## Saccharomyces cerevisiae RRP45, Exosome complex component RRP45

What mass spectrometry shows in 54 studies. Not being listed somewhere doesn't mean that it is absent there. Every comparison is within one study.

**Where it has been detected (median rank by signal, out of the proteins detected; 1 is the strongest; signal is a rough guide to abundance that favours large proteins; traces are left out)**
- cultured cells; rank 1600 of 3500 (54 studies, middle half 1200 to 1800)

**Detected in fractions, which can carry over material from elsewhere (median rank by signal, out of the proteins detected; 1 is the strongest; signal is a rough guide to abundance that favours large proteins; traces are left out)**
- cultured cells, 78,000 g pellet; rank 710 of 2800 (1 study)

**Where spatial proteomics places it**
- nucleus; yeast cells

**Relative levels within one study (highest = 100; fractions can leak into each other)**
- fractions of cultured cells: 78,000 g pellet 100, 24,000 g pellet 49, cytosol 49, 1,000 g pellet 36, down to 6,000 g pellet 25

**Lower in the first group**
- Zeocin vs untreated, in wild-type cells, in chromatin fraction of alpha-factor G1-arrested Saccharomyces cerevisiae cells: 1.3× (n=3)

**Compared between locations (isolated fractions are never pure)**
- Elo3-isolated ER membranes vs whole cell lysate, in Saccharomyces cerevisiae cells expressing Elo3 bait grown in SCD complete medium: 2.3× lower (n=3)
- Rtn1-isolated ER membranes vs whole cell lysate, in Saccharomyces cerevisiae cells expressing Rtn1 bait grown in SCD complete medium: 2.7× lower (n=3)